## CD34 – Hematopoietic progenitor cell antigen CD34 in Homo sapiens

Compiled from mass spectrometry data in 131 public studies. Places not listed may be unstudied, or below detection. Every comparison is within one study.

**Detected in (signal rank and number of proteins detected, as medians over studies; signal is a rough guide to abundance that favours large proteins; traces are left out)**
ME-1 cells — no. 300 of 5800 (1 study)
KG-1 cells — no. 430 of 6000 (1 study)
brown adipocytes — no. 320 of 3100 (1 study)
muscle-tendon tissue — no. 450 of 3000 (1 study)
Kasumi-1 cells — no. 740 of 5200 (2 studies, 360 to 1100)
KG-1a cells — no. 800 of 6000 (1 study)
endothelial colony forming cells — no. 1000 of 8300 (1 study)
cardiac endothelial cells — no. 1100 of 8400 (1 study)
T-ALL cells — no. 1000 of 7500 (1 study)
thoracic aorta — no. 1000 of 6800 (1 study)
blood outgrowth endothelial cells — no. 1200 of 8300 (1 study)
visceral adipose tissue — no. 700 of 2300 (3 studies, 570 to 930)
meninges — no. 850 of 3100 (1 study)
infrarenal aorta — no. 760 of 2300 (1 study)
MUTZ-3 cells — no. 1000 of 4200 (1 study)
left atrium — no. 1200 of 5300 (1 study)
dermis — no. 720 of 1800 (2 studies, 460 to 970)
skin — no. 1000 of 3700 (5 studies, 390 to 2200)
myocardium — no. 1300 of 6000 (1 study)
blood plasma — no. 440 of 670 (1 study)
subcutaneous adipose tissue — no. 970 of 3100 (4 studies, 760 to 1800)
temporal artery — no. 1100 of 4200 (1 study)
glomeruli — no. 780 of 1900 (3 studies, 140 to 1200)
right ventricle myocardium — no. 950 of 2600 (1 study)
right atrial appendage — no. 1200 of 3900 (1 study)
exocrine pancreas — no. 1600 of 6700 (1 study)
interventricular septum — no. 1400 of 5400 (1 study)
lung — no. 1100 of 3400 (5 studies, 350 to 2100)
right atrium — no. 1500 of 5200 (2 studies, 840 to 2100)
outer annulus fibrosus — no. 780 of 1500 (1 study)
iPSC-derived astrocytes (Homo sapiens with JC polyomavirus) — no. 1800 of 7600 (1 study)
mobilized peripheral blood CD34+ cells — no. 1900 of 8300 (1 study)
alveoli — no. 800 of 1400 (1 study)
left ventricle — no. 1500 of 5000 (5 studies, 510 to 2100)
cultured adipocytes — no. 1700 of 6000 (1 study)
glioma stem cells — no. 1700 of 5300 (2 studies, 1100 to 2200)
lung alveoli — no. 970 of 1700 (1 study)
femoral artery — no. 1400 of 3600 (1 study)
placenta — no. 1200 of 2500 (1 study)
soleus muscle — no. 1600 of 4700 (2 studies, 1400 to 1900)
aortic valve — no. 1500 of 3800 (1 study)
kidney — no. 1400 of 3100 (4 studies, 1100 to 1600)
glomerulus — no. 1000 of 1600 (4 studies, 540 to 1200)
adrenal gland — no. 2200 of 6900 (2 studies, 1500 to 2900)
pancreatic islets — no. 2200 of 6900 (1 study)
paraganglioma — no. 1600 of 3500 (1 study)
pancreatic tumor — no. 2500 of 8200 (2 studies, 2200 to 2800)
left ventricle myocardium — no. 1500 of 2700 (2 studies, 1300 to 1600)
thyroid — no. 1500 of 2200 (1 study)
synovial membrane — no. 2600 of 7000 (1 study)
CD34+ bone marrow cells — no. 2000 of 4100 (1 study)
kidney cortex — no. 2300 of 4600 (2 studies, 1900 to 2600)
glioblastoma stem cells — no. 1700 of 2500 (1 study)
occipital artery — no. 2200 of 4200 (1 study)
skeletal muscle — no. 2100 of 3700 (4 studies, 1300 to 2900)
carotid atherosclerotic plaque — no. 2300 of 4400 (1 study)
colon submucosa/wall — no. 1900 of 3000 (1 study)
iPSC-derived cardioids — no. 2400 of 4600 (1 study)
SET-2 cells — no. 2800 of 5900 (1 study)
heart — no. 2400 of 4300 (2 studies, 1700 to 3100)
midbrain organoids — no. 2900 of 6300 (1 study)
melanoma — no. 2900 of 6100 (2 studies, 1600 to 4200)
ovarian tumor — no. 3800 of 8900 (1 study)
synovial fibroblasts — no. 3100 of 6000 (1 study)
Merkel cell carcinoma xenograft tumor (Homo sapiens with Mus musculus) — no. 4400 of 11000 (1 study)
AML cells — no. 3300 of 6000 (1 study)
HUVEC — no. 4000 of 8500 (1 study)
pancreatic neuroendocrine neoplasm — no. 3600 of 7000 (1 study)
testis — no. 3300 of 5700 (1 study)
colon mucosa — no. 2900 of 4200 (1 study)
aortic endothelial cells — no. 3500 of 6100 (2 studies, 1200 to 5800)
KBM-7 cells — no. 3900 of 7500 (1 study)
dermal lymphatic endothelial cells — no. 3200 of 4600 (1 study)
peripheral blood leukemia cells — no. 3500 of 5600 (1 study)
lung tumor — no. 3900 of 6800 (2 studies, 3400 to 4400)
CD34+ hematopoietic stem/progenitor cells — no. 4000 of 7000 (1 study)
breast — no. 3900 of 6600 (2 studies, 3600 to 4200)
liver sinusoidal endothelial cells — no. 4000 of 6800 (1 study)
kidney endothelial cells — no. 4600 of 8500 (1 study)
tumor — no. 3900 of 6200 (1 study)
colorectal tumor — no. 5000 of 10000 (1 study)
brain endothelial cells — no. 4600 of 8500 (1 study)
placenta barrier model — no. 4600 of 7000 (1 study)
lentoid bodies — no. 5300 of 8700 (1 study)
lung endothelial cells — no. 5300 of 8500 (1 study)
leukemic stem/progenitor cells — no. 5400 of 7800 (1 study)
liver endothelial cells — no. 5600 of 8400 (1 study)
U2OS cells — no. 5600 of 8300 (2 studies, 4500 to 6600)
head and neck squamous cell carcinoma tumor — no. 6300 of 9200 (1 study)

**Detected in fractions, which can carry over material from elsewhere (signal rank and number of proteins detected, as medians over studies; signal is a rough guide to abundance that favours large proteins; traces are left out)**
SUP-B15 cells, cell surface — no. 16 of 2300 (1 study)
TOM-1 cells, cell surface — no. 22 of 2300 (1 study)
stromal vascular fraction, extracellular vesicles — no. 100 of 390 (1 study)
glomerulus, cellular fraction — no. 280 of 2300 (1 study)
lung, extracellular vesicles — no. 330 of 1800 (1 study)
iPSC-derived astrocytes, extracellular vesicles — no. 450 of 2700 (1 study)
KG-1a cells, SMA-resistant membranes — no. 470 of 2700 (1 study)
breast adipose tissue, extracellular vesicles — no. 510 of 2300 (1 study)
kidney tubulointerstitium, cellular fraction — no. 520 of 2000 (1 study)
iPSC-derived astrocytes, extracellular vesicles (Homo sapiens with JC polyomavirus) — no. 1100 of 3600 (1 study)
cerebral cortex, microvessels — no. 1500 of 6100 (1 study)

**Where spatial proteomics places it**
plasma membrane — U2OS cells

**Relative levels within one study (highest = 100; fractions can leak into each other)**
TOM-1 cells cell surface 100, SUP-B15 cells cell surface 98
Kasumi-1 cells 100, KG-1 cells 83, ME-1 cells 74, KG-1a cells 45, down to MM6 cells 1
stromal vascular fraction 100, white adipose tissue 92

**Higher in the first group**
ATTR amyloidosis vs AL amyloidosis, in formalin-fixed paraffin-embedded endomyocardial biopsies from human heart: 1.7× (n=28)
day 7 of differentiation vs day 0 iPSCs, in human Ff-I01 iPSCs differentiated into hepatocyte-like cells in 2D culture: 4× (n=3)
day 9 of differentiation vs day 0 iPSCs, in human Ff-I01 iPSCs differentiated into hepatocyte-like cells in 2D culture: 19× (n=3)
day 11 of differentiation vs day 0 iPSCs, in human Ff-I01 iPSCs differentiated into hepatocyte-like cells in 2D culture: 8.7× (n=3)
day 13 of differentiation vs day 0 iPSCs, in human Ff-I01 iPSCs differentiated into hepatocyte-like cells in 2D culture: 4.5× (n=3)
day 17 of differentiation vs day 0 iPSCs, in human Ff-I01 iPSCs differentiated into hepatocyte-like cells in 2D culture: 2.6× (n=2)
hepatocellular carcinoma tumor vs adjacent non-tumor tissue, in liver tissue from patients with hepatocellular carcinoma: 1.9× (n=124)
formalin-fixed paraffin-embedded vs fresh frozen preservation, in WHO grade I meningioma tumour tissue from patients: 3.1× (n=8)
laminar shear stress vs static, in human umbilical vein endothelial cells (HUVEC) cultured under flow or static conditions: 3.7× (n=4)
laminar vs oscillatory shear stress, in human umbilical vein endothelial cells (HUVEC) cultured under flow or static conditions: 3.8× (n=4)

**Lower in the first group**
adrenocortical tumour vs normal adrenal tissue, in adrenal gland tissue from children: 4.6× (n=32)
COVID-19 patients vs healthy controls, in high-abundance-protein-depleted serum from adult humans: 1.4× (n=7)
triple-negative breast tumor vs matched adjacent non-tumor tissue, in surgically resected breast tissue from patients with triple-negative breast cancer: 2.7× (n=9)
colon tumour vs non-tumour mucosa, in extracellular vesicles isolated from the interstitium of human colon tissue: 2.7× (n=10)
5 µM FRB44 vs untreated, in patient-derived GNS166 glioma stem cells cultured as adherent neural stem cell cultures: 1.6× (n=4)
5 µM FRB56 vs untreated, in patient-derived GNS166 glioma stem cells cultured as adherent neural stem cell cultures: 1.8× (n=4)
aneurysm tissue without thrombus vs control aorta, in infrarenal abdominal aorta tissue from human adults: 3× (n=5)
day 60 vs day 5 of maturation, cTnC D65A mutant, in human iPSC-derived cardiomyocytes: quantified only in D65A day 5 (n=3)
lung adenocarcinoma vs matched adjacent normal lung, in surgically resected lung tissue from lung adenocarcinoma patients: quantified only in normal adjacent lung (n=22)
lung tumor vs normal tumor-adjacent tissue, in lung tissue of non-small cell lung cancer patients: 5.6× (n=25)
squamous cell carcinoma vs adenocarcinoma, in early-stage non-small cell lung cancer tumours: 1.4× (n=32)
large cell carcinoma vs adenocarcinoma, in early-stage non-small cell lung cancer tumours: 1.3× (n=22)
2 days after wounding vs 1 day after wounding, in full-thickness skin biopsies from leg wounds of healthy older adults: 1.8× (n=14)
7 days after wounding vs 1 day after wounding, in full-thickness skin biopsies from leg wounds of healthy older adults: 4.1× (n=14)
reconditioning with whole blood vs decellularized, in tissue-engineered human veins: 1.7× (n=15)

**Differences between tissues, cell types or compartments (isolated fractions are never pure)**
adipocyte-fraction EVs vs stromal vascular fraction EVs, in Homo sapiens extracellular vesicles: 2.4× lower (n=11)
anion exchange late peak vs protein extract, in guanidine-HCl extracts of thoracic aortic aneurysm tissue from patients: 3× higher (n=4)
anion exchange early peak vs protein extract, in guanidine-HCl extracts of thoracic aortic aneurysm tissue from patients: 14× higher (n=3)
density fraction 7 (mitochondria-enriched EVs) vs fraction 4 (endo-lysosomal-enriched EVs), in extracellular vesicles isolated by density gradient from postmortem brain tissue of individuals with Alzheimer's disease: 3.1× lower (n=8)
density fraction 8 vs fraction 1, in extracellular vesicles isolated by density gradient from postmortem brain tissue of individuals with Alzheimer's disease: 6.7× lower (n=5)
isolated cerebral vessels vs bulk cortical tissue, in cortical brain tissue of healthy adult humans: 64× higher (n=4)
epithelium overlying fibroblastic foci vs IPF alveoli, in laser-capture microdissected formalin-fixed lung tissue from humans: 4.6× lower (n=11)
fibroblastic foci vs IPF alveoli, in laser-capture microdissected formalin-fixed lung tissue from humans: 4.2× lower (n=12)